# DSD1 – D-serine dehydratase in Saccharomyces cerevisiae

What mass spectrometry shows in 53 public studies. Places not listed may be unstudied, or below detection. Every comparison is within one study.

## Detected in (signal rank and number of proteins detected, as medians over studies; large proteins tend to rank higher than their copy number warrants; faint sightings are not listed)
* meiotic cells | rank 1300 of 2600 (1 study)
* cultured cells | rank 1700 of 3600 (49 studies, middle half 1400 to 2100)
* colonies | rank 1600 of 2500 (1 study)

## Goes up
* tunicamycin (4 h) vs untreated, in wild-type Saccharomyces cerevisiae cells grown in SCD medium: 2.3-fold (n=4)
* tunicamycin (4 h) vs untreated, in rpn4 deletion cells, in wild-type Saccharomyces cerevisiae cells grown in SCD medium: 1.6-fold (n=4)
* 42 °C for 60 min vs 25 °C, Hsf1-depleted Msn2/4-deleted cells, in Saccharomyces cerevisiae cells: quantified only in Mutant pellet 42C (n=3)
* 37 °C for 60 min vs 25 °C, Hsf1-depleted Msn2/4-deleted cells, in Saccharomyces cerevisiae cells: quantified only in Mutant pellet 37C (n=3)
* Hsf1 depletion with Msn2/Msn4 deletion vs wild type, at 37 °C for 60 min, in Saccharomyces cerevisiae cells: quantified only in Mutant pellet 37C (n=3)
* desiccated and rehydrated soluble fraction vs total lysate, in clarified lysate of Saccharomyces cerevisiae BY4742 cells from log-phase culture: 1.9-fold (n=3)
* 8 mM DTT (2 h) vs untreated, in whole-cell homogenate of Saccharomyces cerevisiae (strain SSY122) cells grown in SCD medium: 1.6-fold (n=3)
* 2 ug/ml tunicamycin (3 h) vs untreated, in whole-cell homogenate of Saccharomyces cerevisiae (strain SSY122) cells grown in SCD medium: 1.9-fold (n=3)
* ethanol vs glucose as carbon source, wild type, in Saccharomyces cerevisiae cells: 1.7-fold (n=4)

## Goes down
* spe1 deletion vs wild type, both under 6 h nitrogen starvation, in Saccharomyces cerevisiae BY4741 yeast cells: 2.8-fold (n=4)
* atg13 deletion vs wild type, both under nitrogen starvation, in Saccharomyces cerevisiae W303-derived yeast cells: 1.5-fold (n=3)
* atg13 pho81 double deletion vs wild type, both under nitrogen starvation, in Saccharomyces cerevisiae W303-derived yeast cells: 1.6-fold (n=3)

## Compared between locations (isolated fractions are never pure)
* Elo3-isolated ER membranes vs whole cell lysate, in Saccharomyces cerevisiae cells expressing Elo3 bait grown in SCD complete medium: 3.5-fold lower (n=3)
* Rtn1-isolated ER membranes vs whole cell lysate, in Saccharomyces cerevisiae cells expressing Rtn1 bait grown in SCD complete medium: 4.2-fold lower (n=3)